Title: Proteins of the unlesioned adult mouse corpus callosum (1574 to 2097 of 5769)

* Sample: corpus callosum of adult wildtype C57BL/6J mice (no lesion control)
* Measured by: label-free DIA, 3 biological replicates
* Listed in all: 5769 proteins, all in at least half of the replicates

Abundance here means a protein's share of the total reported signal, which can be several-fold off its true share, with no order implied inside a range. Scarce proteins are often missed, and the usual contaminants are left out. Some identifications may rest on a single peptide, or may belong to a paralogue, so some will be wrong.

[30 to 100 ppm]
Iron-sulfur clusters transporter ABCB7, mitochondrial (Abcb7); ATP-binding cassette sub-family E member 1 (Abce1); Palmitoyl-protein thioesterase ABHD10, mitochondrial (Abhd10); sn-1-specific diacylglycerol lipase ABHD11 (Abhd11); (Lyso)-N-acylphosphatidylethanolamine lipase (Abhd4); Monoacylglycerol lipase ABHD6 (Abhd6); Actin-binding LIM protein 1 (Ablim1); 3-ketoacyl-CoA thiolase B, peroxisomal (Acaa1b); Medium-chain specific acyl-CoA dehydrogenase, mitochondrial (Acadm); Very long-chain specific acyl-CoA dehydrogenase, mitochondrial (Acadvl); Acetyl-coenzyme A synthetase 2-like, mitochondrial (Acss1); Actin-like protein 6B (Actl6b); Actin-related protein 10 (Actr10); Disintegrin and metalloproteinase domain-containing protein 11 (Adam11); Adhesion G protein-coupled receptor L3 (Adgrl3); ADP-ribosylhydrolase ARH1 (Adprh); Adenylosuccinate lyase (Adsl); 1-acyl-sn-glycerol-3-phosphate acyltransferase alpha (Agpat1); Agrin (Agrn); AHNAK nucleoprotein (desmoyokin) (Ahnak); Apical junction component 1 homolog (Ajm1); A-kinase anchor protein 12 (Akap12); Aldo-keto reductase family 1, member B10 (aldose reductase) (Akr1b10); Delta-1-pyrroline-5-carboxylate synthase (Aldh18a1); Aldehyde dehydrogenase family 3 member A2 (Aldh3a2); Aldehyde dehydrogenase family 3 member B1 (Aldh3b1); Ankyrin-1 (Ank1); Rabankyrin-5 (Ankfy1); Annexin A11 (Anxa11).
AP-3 complex subunit mu-1 (Ap3m1); Apoptosis inhibitor 5 (Api5); Adipocyte plasma membrane-associated protein (Apmap); Adenine phosphoribosyltransferase (Aprt); Rho GTPase-activating protein 22 (Arhgap22); Rho GTPase-activating protein 39 (Arhgap39); Rho GTPase-activating protein 44 (Arhgap44); Rho guanine nucleotide exchange factor (GEF) 11 (Arhgef11); Rho guanine nucleotide exchange factor 12 (Arhgef12); ADP-ribosylation factor-like protein 1 (Arl1); ADP-ribosylation factor-like protein 8B (Arl8b); Beta-arrestin-1 (Arrb1); Arf-GAP with SH3 domain, ANK repeat and PH domain-containing protein 2 (Asap2); Argininosuccinate lyase (Asl); Asparagine synthetase [glutamine-hydrolyzing] (Asns); Alpha-tubulin N-acetyltransferase 1 (Atat1); Autophagy-related protein 2 homolog B (Atg2b); Ubiquitin-like-conjugating enzyme ATG3 (Atg3); Ubiquitin-like modifier-activating enzyme ATG7 (Atg7); Probable phospholipid-transporting ATPase IIA (Atp9a); Late secretory pathway protein AVL9 homolog (Avl9); Breakpoint cluster region protein (Bcr); UPF0696 protein C11orf68 homolog (Bles03); Flavin reductase (NADPH) (Blvrb); Vesicle transport protein SEC20 (Bnip1); Serine/threonine-protein kinase B-raf (Braf); Serine/threonine-protein kinase BRSK1 (Brsk1); Guanine nucleotide exchange factor C9orf72 homolog (C9orf72); Calcium-binding protein 39-like (Cab39l).
Voltage-dependent calcium channel subunit alpha-2/delta-2 (Cacna2d2); Voltage-dependent calcium channel gamma-8 subunit (Cacng8); Calcium/calmodulin-dependent protein kinase kinase 1 (Camkk1); Calcium/calmodulin-dependent protein kinase kinase 2 (Camkk2); Caprin-1 (Caprin1); Catalase (Cat); Cell cycle and apoptosis regulator protein 2 (Ccar2); Coiled-coil domain-containing protein 177 (Ccdc177); Centrosomal protein of 170 kDa (Cep170); Neural cell adhesion molecule L1-like protein (Chl1); N-chimaerin (Chn1); Cysteine and histidine-rich domain-containing protein 1 (Chordc1); Citron Rho-interacting kinase (Cit); C-type lectin domain family 2 member L (Clec2l); Clavesin-1 (Clvs1); Citramalyl-CoA lyase, mitochondrial (Clybl); N-acylneuraminate cytidylyltransferase (Cmas); UMP-CMP kinase 2, mitochondrial (Cmpk2); CKLF-like MARVEL transmembrane domain-containing protein 5 (Cmtm5); CCR4-NOT transcription complex subunit 1 (Cnot1); Ciliary neurotrophic factor receptor subunit alpha (Cntfr); Catechol O-methyltransferase domain-containing protein 1 (Comtd1); Coatomer subunit gamma-1 (Copg1); COP9 signalosome complex subunit 7a (Cops7a); COP9 signalosome complex subunit 8 (Cops8); Coronin-7 (Coro7); Complexin-1 (Cplx1); Carboxypeptidase M (Cpm); Copine-1 (Cpne1).
Cysteine-rich protein 2 (Crip2); Lambda-crystallin homolog (Cryl1); Quinone oxidoreductase (Cryz); Casein kinase I isoform gamma-3 (Csnk1g3); Chondroitin sulfate proteoglycan 5 (Cspg5); Cystatin-B (Cstb); Cortactin-binding protein 2 (Cttnbp2); NADH-cytochrome b5 reductase 1 (Cyb5r1); Ubiquitin carboxyl-terminal hydrolase CYLD (Cyld); Cytohesin-1 (Cyth1); Disheveled-associated activator of morphogenesis 1 (Daam1); Disheveled-associated activator of morphogenesis 2 (Daam2); Diacylglycerol lipase-alpha (Dagla); Serine/threonine-protein kinase DCLK2 (Dclk2); Dynactin subunit 4 (Dctn4); Aromatic-L-amino-acid decarboxylase (Ddc); Triacylglycerol hydrolase DDHD2 (Ddhd2); Diacylglycerol kinase iota (Dgki); Dehydrogenase/reductase SDR family member 1 (Dhrs1); Protein diaphanous homolog 1 (Diaph1); GTP-binding protein Di-Ras1 (Diras1); Disks large-associated protein 1 (Dlgap1); Disks large-associated protein 2 (Dlgap2); Disks large-associated protein 3 (Dlgap3); Disks large-associated protein 4 (Dlgap4); DnaJ homolog subfamily A member 4 (Dnaja4); DnaJ homolog subfamily B member 11 (Dnajb11); DnaJ heat shock protein family (Hsp40) member C13 (Dnajc13); Dedicator of cytokinesis protein 4 (Dock4).
Dedicator of cytokinesis protein 9 (Dock9); D-aminoacyl-tRNA deacylase 1 (Dtd1); Cytoplasmic dynein 1 intermediate chain 2 (Dync1i2); Proteasome adapter and scaffold protein ECM29 (Ecpas); 116 kDa U5 small nuclear ribonucleoprotein component (Eftud2); Eukaryotic translation initiation factor 2 subunit 1 (Eif2s1); Eukaryotic translation initiation factor 2 subunit 3, Y-linked (Eif2s3y); Eukaryotic initiation factor 4A-III (Eif4a3); Eukaryotic translation initiation factor 4B (Eif4b); Eukaryotic translation initiation factor 4 gamma 1 (Eif4g1); Elongin-B (Elob); Elongin-C (Eloc); Elongator complex protein 1 (Elp1); ER membrane protein complex subunit 1 (Emc1); Echinoderm microtubule-associated protein-like 1 (Eml1); Echinoderm microtubule-associated protein-like 2 (Eml2); Alpha-endosulfine (Ensa); Ephrin type-B receptor 6 (Ephb6); Epoxide hydrolase 1 (Ephx1); Erlin-2 (Erlin2); ERO1-like protein alpha (Ero1a); Eukaryotic peptide chain release factor subunit 1 (Etf1); Persulfide dioxygenase ETHE1, mitochondrial (Ethe1); Exocyst complex component 1 (Exoc1); Exocyst complex component 7 (Exoc7); Fatty acid-binding protein, brain (Fabp7); FAS-associated factor 2 (Faf2); Constitutive coactivator of PPAR-gamma-like protein 1 (FAM120A); Constitutive coactivator of PPAR-gamma-like protein 2 (Fam120c).
Protein FAM162A (Fam162a); F-box only protein 22 (Fbxo22); Fibroblast growth factor 12 (Fgf12); Peptidyl-prolyl cis-trans isomerase FKBP3 (Fkbp3); Fructosamine-3-kinase (Fn3k); Ras GTPase-activating protein-binding protein 2 (G3bp2); Gamma-aminobutyric acid type B receptor subunit 1 (Gabbr1); Gamma-aminobutyric acid receptor subunit alpha-1 (Gabra1); GTPase-activating protein and VPS9 domain-containing protein 1 (Gapvd1); Growth arrest-specific protein 7 (Gas7); 1,4-alpha-glucan-branching enzyme (Gbe1); Lysophospholipase D GDPD1 (Gdpd1); Golgi apparatus protein 1 (Glg1); Glucosamine-6-phosphate deaminase 2 (Gnpda2); Glypican-1 (Gpc1); Alanine aminotransferase 1 (Gpt); Glutamate receptor ionotropic, NMDA 2A (Grin2a); GRIP1-associated protein 1 (Gripap1); Beta-adrenergic receptor kinase 1 (Grk2); Metabotropic glutamate receptor 5 (Grm5); Eukaryotic peptide chain release factor GTP-binding subunit ERF3A (Gspt1); Glutathione synthetase (Gss); Maleylacetoacetate isomerase (Gstz1); GTP-binding protein 1 (Gtpbp1); Guanylate kinase (Guk1); Histone H1.5 (H1-5); Histone H2A type 2-B (H2ac21); Hyaluronan and proteoglycan link protein 2 (Hapln2); Hyaluronan and proteoglycan link protein 4 (Hapln4).
Host cell factor 1 (Hcfc1); Histone deacetylase 11 (Hdac11); Hepatoma-derived growth factor-related protein 3 (Hdgfl3); Hepatocyte growth factor-regulated tyrosine kinase substrate (Hgs); Hydroxymethylglutaryl-CoA lyase, mitochondrial (Hmgcl); Heterogeneous nuclear ribonucleoprotein A0 (Hnrnpa0); Heterogeneous nuclear ribonucleoprotein D-like (Hnrnpdl); Heterogeneous nuclear ribonucleoprotein L-like (Hnrnpll); (3R)-3-hydroxyacyl-CoA dehydrogenase (Hsd17b8); Inactive hydroxysteroid dehydrogenase-like protein 1 (Hsdl1); Insulin-degrading enzyme (Ide); Inverted formin-2 (Inf2); Inositol polyphosphate-5-phosphatase A (Inpp5a); Ras GTPase-activating-like protein IQGAP2 (Iqgap2); IQ motif and SEC7 domain-containing protein 3 (Iqsec3); Immunity-related GTPase family Q protein (Irgq); Integrin alpha-V (Itgav); Inosine triphosphate pyrophosphatase (Itpa); Voltage-gated potassium channel subunit beta-1 (Kcnab1); A-type voltage-gated potassium channel KCND2 (Kcnd2); Calcium-activated potassium channel subunit alpha-1 (Kcnma1); Kinesin light chain 2 (Klc2); Importin subunit alpha-7 (Kpna6); Kinase suppressor of Ras 1 (Ksr1); L-2-hydroxyglutarate dehydrogenase, mitochondrial (L2hgdh); Serine beta-lactamase-like protein LACTB, mitochondrial (Lactb); Laminin subunit beta-2 (Lamb2); Laminin subunit gamma-1 (Lamc1); Lysosome-associated membrane glycoprotein 2 (Lamp2).
Vesicular integral-membrane protein VIP36 (Lman2); Lamin-B1 (Lmnb1); Endoplasmic reticulum junction formation protein lunapark (Lnpk); Leucine-rich repeat-containing protein 59 (Lrrc59); Volume-regulated anion channel subunit LRRC8A (Lrrc8a); Acyl-protein thioesterase 1 (Lypla1); Alpha-mannosidase 2C1 (Man2c1); Microtubule-associated protein 1 light chain 3 beta (Map1lc3b); C-Jun-amino-terminal kinase-interacting protein 3 (Mapk8ip3); Microtubule-associated protein RP/EB family member 1 (Mapre1); Putative tyrosine carboxypeptidase MATCAP2 (Matcap2); Acyl-coenzyme A thioesterase MBLAC2 (Mblac2); NAD-dependent malic enzyme, mitochondrial (Me2); Methyl-CpG-binding protein 2 (Mecp2); Enoyl-[acyl-carrier-protein] reductase, mitochondrial (Mecr); Methyltransferase-like 26 (Mettl26); [F-actin]-monooxygenase MICAL3 (Mical3); MICOS complex subunit MIC13 (Micos13); Calcium uptake protein 3, mitochondrial (Micu3); Myeloid leukemia factor 2 (Mlf2); Malonyl-CoA decarboxylase, mitochondrial (Mlycd); Methylmalonyl-CoA mutase, mitochondrial (Mmut); MOB-like protein phocein (Mob4); Protein MON2 homolog (Mon2); Ras-related protein M-Ras (Mras); Cytochrome c oxidase subunit 1 (Mtco1); Mitochondrial fission process protein 1 (Mtfp1); Phosphatidylinositol-3-phosphate phosphatase MTMR1 (Mtmr1); Phosphatidylinositol-3,5-bisphosphate 3-phosphatase MTMR2 (Mtmr2).
Metaxin-2 (Mtx2); Myeloid-associated differentiation marker (Myadm); MYG1 exonuclease (Myg1); Myosin regulatory light polypeptide 9 (Myl9); Nascent polypeptide-associated complex subunit alpha, muscle-specific form (Naca); NEDD8-activating enzyme E1 regulatory subunit (Nae1); Nicotinamide phosphoribosyltransferase (Nampt); Neuronal calcium sensor 1 (Ncs1); NADH dehydrogenase [ubiquinone] 1 alpha subcomplex subunit 1 (Ndufa1); NADH dehydrogenase [ubiquinone] 1 alpha subcomplex subunit 3 (Ndufa3); NADH dehydrogenase [ubiquinone] iron-sulfur protein 6, mitochondrial (Ndufs6); LIM zinc-binding domain-containing Nebulette (Nebl); E3 ubiquitin-protein ligase NEDD4 (Nedd4); E3 ubiquitin-protein ligase NEDD4-like (Nedd4l); Deaminated glutathione amidase (Nit1); Omega-amidase NIT2 (Nit2); Neuroligin-1 (Nlgn1); Neuroligin-2 (Nlgn2); NmrA-like family domain-containing protein 1 (Nmral1); Glycylpeptide N-tetradecanoyltransferase 1 (Nmt1); Glycylpeptide N-tetradecanoyltransferase 2 (Nmt2); Cytosolic purine 5'-nucleotidase (Nt5c2); Nucleobindin-1 (Nucb1); Bis(5'-nucleosyl)-tetraphosphatase [asymmetrical] (Nudt2); Nuclear pore complex protein Nup54 (Nup54); Nuclear transport factor 2 (Nutf2); OCIA domain-containing protein 1 (Ociad1); Noelin (Olfm1); Oxysterol-binding protein 1 (Osbp).
Serine/threonine-protein kinase OSR1 (Oxsr1); Protein kinase C and casein kinase substrate in neurons protein 2 (Pacsin2); Platelet-activating factor acetylhydrolase IB subunit alpha1 (Pafah1b3); Protein PBDC1 (Pbdc1); Prenylcysteine oxidase 1-like (Pcyox1l); Prefoldin subunit 2 (Pfdn2); 6-phosphofructo-2-kinase/fructose-2,6-bisphosphatase 2 (Pfkfb2); Phosphoacetylglucosamine mutase (Pgm3); Membrane-associated progesterone receptor component 2 (Pgrmc2); CDP-diacylglycerol--glycerol-3-phosphate 3-phosphatidyltransferase, mitochondrial (Pgs1); Cytoplasmic phosphatidylinositol transfer protein 1 (Pitpnc1); Inactive phospholipase C-like protein 2 (Plcl2); PI-PLC X domain-containing protein 3 (Plcxd3); Phospholipid phosphatase-related protein type 4 (Plppr4); Plexin-B1 (Plxnb1); Phosphomannomutase 1 (Pmm1); Mitochondrial-processing peptidase subunit alpha (Pmpca); Protein phosphatase 1F (Ppm1f); Serine/threonine-protein phosphatase 2A catalytic subunit alpha isoform (Ppp2ca); Palmitoyl-protein thioesterase 1 (Ppt1); PRA1 family protein 2 (Praf2); cAMP-dependent protein kinase type I-beta regulatory subunit (Prkar1b); Protein arginine N-methyltransferase 5 (Prmt5); Proline dehydrogenase 1, mitochondrial (Prodh); Pre-mRNA-processing factor 19 (Prpf19); Phosphoribosyl pyrophosphate synthase-associated protein 1 (Prpsap1); Proline-rich transmembrane protein 2 (Prrt2); Exopolyphosphatase PRUNE1 (Prune1); PH and SEC7 domain-containing protein 1 (Psd).
Proteasome subunit beta type-6 (Psmb6); 26S proteasome non-ATPase regulatory subunit 4 (Psmd4); 26S proteasome non-ATPase regulatory subunit 8 (Psmd8); Paraspeckle component 1 (Pspc1); Phosphoserine phosphatase (Psph); Polypyrimidine tract-binding protein 2 (Ptbp2); Prostaglandin E synthase 2 (Ptges2); Tyrosine-protein phosphatase non-receptor type 5 (Ptpn5); Tyrosine-protein phosphatase non-receptor type 9 (Ptpn9); Receptor-type tyrosine-protein phosphatase alpha (Ptpra); Receptor-type tyrosine-protein phosphatase N2 (Ptprn2); Pyrroline-5-carboxylate reductase 2 (Pycr2); Glutamine--tRNA ligase (Qars1); Rab11 family-interacting protein 5 (Rab11fip5); Ras-related protein Rab-35 (Rab35); Rab3 GTPase-activating protein catalytic subunit (Rab3gap1); Ras-related protein Rab-5A (Rab5a); Ras-related protein Rab-5B (Rab5b); Ras-related protein Rab-6B (Rab6b); Ras-related protein Rab-9B (Rab9b); Rab GTPase-binding effector protein 1 (Rabep1); Ral GTPase-activating protein subunit beta (Ralgapb); Ran GTPase-activating protein 1 (Rangap1); Rap guanine nucleotide exchange factor 4 (Rapgef4); Ras GTPase-activating protein 3 (Rasa3); RAS guanyl-releasing protein 2 (Rasgrp2); Serine hydrolase RBBP9 (Rbbp9); RNA-binding protein 14 (Rbm14); RNA binding motif protein, X-linked-like-1 (Rbmxl1).
Regulator of chromosome condensation (Rcc1); Protein RCC2 (Rcc2); Retinol dehydrogenase 14 (Rdh14); GTP-binding protein Rheb (Rheb); Chaperone Ric-8A (Ric8a); RIMS-binding protein 2 (Rimbp2); Ras and Rab interactor 1 (Rin1); Large ribosomal subunit protein uL13 (Rpl13a); Large ribosomal subunit protein eL15 (Rpl15); Large ribosomal subunit protein uL22 (Rpl17); Large ribosomal subunit protein eL22 (Rpl22); Large ribosomal subunit protein uL23 (Rpl23a); Large ribosomal subunit protein uL24 (Rpl26); Large ribosomal subunit protein uL3 (Rpl3); Large ribosomal subunit protein eL30 (Rpl30); Large ribosomal subunit protein eL43 (Rpl37a); Large ribosomal subunit protein uL2 (Rpl8); Small ribosomal subunit protein uS17 (Rps11); Small ribosomal subunit protein uS19 (Rps15); Small ribosomal subunit protein eS17 (Rps17); Ras-related GTP-binding protein C (Rragc); RuvB-like 1 (Ruvbl1); NAD(+) hydrolase SARM1 (Sarm1); Secretory carrier-associated membrane protein 3 (Scamp3); Secretogranin-2 (Scg2); Sodium channel regulatory subunit beta-2 (Scn2b); Epimerase family protein SDR39U1 (Sdr39u1); Sec24-related gene family, member B (S. cerevisiae) (Sec24b); SERPINE1 mRNA-binding protein 1 (Serbp1).
Alpha-1-antitrypsin 1-1 (Serpina1a/Serpina1c); Histone-lysine N-methyltransferase SETD7 (Setd7); Seizure 6-like protein 2 (Sez6l2); Splicing factor 3B subunit 1 (Sf3b1); SH3 domain-binding glutamic acid-rich-like protein 2 (Sh3bgrl2); Endophilin-A2 (Sh3gl1); Endophilin-B1 (Sh3glb1); Protein Shroom2 (Shroom2); Serine/threonine-protein kinase SIK3 (Sik3); Signal-induced proliferation-associated 1-like protein 3 (Sipa1l3); Sodium/potassium/calcium exchanger 2 (Slc24a2); Electrogenic aspartate/glutamate antiporter SLC25A13, mitochondrial (Slc25a13); Mitochondrial glutamate carrier 2 (Slc25a18); Mitochondrial adenyl nucleotide antiporter SLC25A25 (Slc25a25); Mitochondrial uncoupling protein 4 (Slc25a27); Proton-coupled zinc antiporter SLC30A1 (Slc30a1); Sodium-coupled neutral amino acid transporter 3 (Slc38a3); Sodium- and chloride-dependent glycine transporter 1 (Slc6a9); Large neutral amino acids transporter small subunit 2 (Slc7a8); Stromal membrane-associated protein 2 (Smap2); Small nuclear ribonucleoprotein E (Snrpe); Sorting nexin-1 (Snx1); Sorting nexin-12 (Snx12); Sorting nexin-3 (Snx3); Sorting nexin-5 (Snx5); Sorbitol dehydrogenase (Sord); Sortilin (Sort1); SPARC-like protein 1 (Sparcl1); SRSF protein kinase 2 (Srpk2).
STE20/SPS1-related proline-alanine-rich protein kinase (Stk39); Stomatin-like protein 2, mitochondrial (Stoml2); Striatin-4 (Strn4); E3 ubiquitin-protein ligase CHIP (Stub1); Syntaxin-binding protein 3 (Stxbp3); Succinate--CoA ligase [GDP-forming] subunit beta, mitochondrial (Suclg2); TAF15 RNA polymerase II, TATA box binding protein (TBP)-associated factor (Taf15); Tubulin-specific chaperone C (Tbcc); Transcription elongation factor A protein-like 3 (Tceal3); Tudor and KH domain-containing protein (Tdrkh); Tyrosine 3-monooxygenase (Th); Protein THEM6 (Them6); Threonine synthase-like 1 (Thnsl1); Mitochondrial import inner membrane translocase subunit Tim13 (Timm13); Mitochondrial import inner membrane translocase subunit TIM50 (Timm50); Tight junction protein 1 (Tjp1); Transmembrane emp24 domain-containing protein 10 (Tmed10); Cell cycle control protein 50A (Tmem30a); Transmembrane protein 33 (Tmem33); Thioredoxin-related transmembrane protein 2 (Tmx2); Protein disulfide-isomerase TMX3 (Tmx3); Thioredoxin-related transmembrane protein 4 (Tmx4); Traf2 and NCK-interacting protein kinase (Tnik); Transportin-1 (Tnpo1); Transportin-3 (Tnpo3); Target of Myb1 membrane trafficking protein (Tom1); Mitochondrial import receptor subunit TOM34 (Tomm34); Mitochondrial import receptor subunit TOM40B (Tomm40l); Tumor protein D52 (Tpd52).
Tropomyosin alpha-4 chain (Tpm4); Tripeptidyl-peptidase 1 (Tpp1); Trafficking protein particle complex subunit 1 (Trappc1); Trafficking protein particle complex subunit 4 (Trappc4); E3 ubiquitin-protein ligase TRIP12 (Trip12); Tumor susceptibility gene 101 protein (Tsg101); Tubulin--tyrosine ligase-like protein 12 (Ttll12); Twinfilin-1 (Twf1); Thioredoxin reductase 2, mitochondrial (Txnrd2); Splicing factor U2AF 65 kDa subunit (U2af2); SUMO-activating enzyme subunit 2 (Uba2); Ubiquitin-protein ligase E3A (Ube3a); Ubiquitin carboxyl-terminal hydrolase isozyme L3 (Uchl3); UDP-glucose:glycoprotein glucosyltransferase 1 (Uggt1); Protein VAC14 homolog (Vac14); Prefoldin subunit 3 (Vbp1); Deubiquitinating protein VCPIP1 (Vcpip1); Intermembrane lipid transfer protein VPS13A (Vps13a); Vacuolar protein sorting-associated protein 16 homolog (Vps16); Vacuolar protein sorting-associated protein VTA1 homolog (Vta1); WD repeat and FYVE domain-containing protein 3 (Wdfy3); WD repeat-containing protein 48 (Wdr48); WD repeat-containing protein 54 (Wdr54); Zinc finger, C3H1-type-containing (Zfc3h1).

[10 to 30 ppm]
ATP-binding cassette sub-family D member 3 (Abcd3); Acylphosphatase-2 (Acyp2); Adenylate cyclase type 1 (Adcy1); Annexin A3 (Anxa3); AP-1 complex subunit sigma-1A (Ap1s1); Armadillo repeat-containing protein 8 (Armc8); Damage-control phosphatase ARMT1 (Armt1); ATP synthase mitochondrial F1 complex assembly factor 1 (Atpaf1); BAG family molecular chaperone regulator 5 (Bag5); Voltage-dependent P/Q-type calcium channel subunit alpha-1A (Cacna1a); Voltage-dependent calcium channel gamma-2 subunit (Cacng2); Protein CDV3 (Cdv3); H(+)/Cl(-) exchange transporter 3 (Clcn3); Calsyntenin-3 (Clstn3); Coronin-2A (Coro2a); CREB-regulated transcription coactivator 1 (Crtc1); Diacylglycerol kinase (Dgkh); DnaJ homolog subfamily B member 6 (Dnajb6); Ethylmalonyl-CoA decarboxylase (Echdc1); EARP and GARP complex-interacting protein 1 (Eipr1).
Engulfment and cell motility protein 1 (Elmo1); Beta-enolase (Eno3); Ectonucleoside triphosphate diphosphohydrolase 2 (Entpd2); Epsin-2 (Epn2); Filamin-B (Flnb); Glutamate carboxypeptidase 2 (Folh1); Far upstream element-binding protein 1 (Fubp1); Elongation factor G, mitochondrial (Gfm1); Glycine dehydrogenase (decarboxylating), mitochondrial (Gldc); Mannose-1-phosphate guanylyltransferase catalytic subunit beta (Gmppb); Glucosamine-6-phosphate deaminase 1 (Gnpda1); G-protein coupled receptor 37-like 1 (Gpr37l1); GrpE protein homolog 1, mitochondrial (Grpel1); Glutathione S-transferase Mu 7 (Gstm7); HECT and RLD domain-containing E3 ubiquitin protein ligase family member 1 (Herc1); Heterogeneous nuclear ribonucleoprotein H (Hnrnph1); KH domain-containing, RNA-binding, signal transduction-associated protein 1 (Khdrbs1); ADP-ribose glycohydrolase MACROD2 (Macrod2); Core histone macro-H2A.2 (Macroh2a2); MAP7 domain-containing protein 1 (Map7d1).
E3 ubiquitin-protein ligase MARCHF5 (Marchf5); Mitochondrial pyruvate carrier 1 (Mpc1); 55 kDa erythrocyte membrane protein (Mpp1); Large ribosomal subunit protein uL3m (Mrpl3); N-alpha-acetyltransferase 15, NatA auxiliary subunit (Naa15); NAD kinase 2, mitochondrial (Nadk2); Neogenin (Neo1); Neurolysin, mitochondrial (Nln); BOS complex subunit NOMO1 (Nomo1); Nucleolar protein 58 (Nop58); Nuclear protein localization protein 4 homolog (Nploc4); NudC domain-containing protein 3 (Nudcd3); Cleavage and polyadenylation specificity factor subunit 5 (Nudt21); Protein OSCP1 (Oscp1); Serine/threonine-protein kinase PAK 2 (Pak2); ProSAAS (Pcsk1n); Ethanolamine-phosphate cytidylyltransferase (Pcyt2); PDZ and LIM domain protein 5 (Pdlim5); [Pyruvate dehydrogenase [acetyl-transferring]]-phosphatase 1, mitochondrial (Pdp1); Pyruvate dehydrogenase phosphatase regulatory subunit, mitochondrial (Pdpr).
Phosphatidylinositol transfer protein beta isoform (Pitpnb); 1-phosphatidylinositol 4,5-bisphosphate phosphodiesterase delta-1 (Plcd1); Protein O-linked-mannose beta-1,4-N-acetylglucosaminyltransferase 2 (Pomgnt2); Protein phosphatase 1B (Ppm1b); Protein phosphatase 1 regulatory subunit 21 (Ppp1r21); Serine/threonine-protein phosphatase 6 catalytic subunit (Ppp6c); Serine/threonine-protein phosphatase 6 regulatory subunit 2 (Ppp6r2); 5'-AMP-activated protein kinase subunit gamma-2 (Prkag2); Pyrroline-5-carboxylate reductase 3 (Pycr3); Ester hydrolase C11orf54 homolog (Q91V76); Ral GTPase-activating protein subunit alpha-1 (Ralgapa1); RB1-inducible coiled-coil protein 1 (Rb1cc1); Retinol dehydrogenase 11 (Rdh11); Regulator of microtubule dynamics protein 3 (Rmdn3); Large ribosomal subunit protein eL38 (Rpl38); Ras-related GTP-binding protein A (Rraga); Sacsin (Sacs); Small COPII coat GTPase SAR1A (Sar1a); Semaphorin-7A (Sema7a); Splicing factor 3B subunit 2 (Sf3b2).
Small glutamine-rich tetratricopeptide repeat-containing protein beta (Sgtb); Choline transporter-like protein 2 (Slc44a2); Sodium/hydrogen exchanger 1 (Slc9a1); Sodium/hydrogen exchanger 6 (Slc9a6); U1 small nuclear ribonucleoprotein 70 kDa (Snrnp70); C-Jun-amino-terminal kinase-interacting protein 4 (Spag9); Stromal interaction molecule 1 (Stim1); Synaptotagmin-12 (Syt12); Transmembrane emp24 domain-containing protein 9 (Tmed9); 182 kDa tankyrase-1-binding protein (Tnks1bp1); Trafficking protein particle complex subunit 11 (Trappc11); E3 ubiquitin-protein ligase TRIM32 (Trim32); Actin nucleation-promoting factor WASL (Wasl); WW domain-binding protein 2 (Wbp2).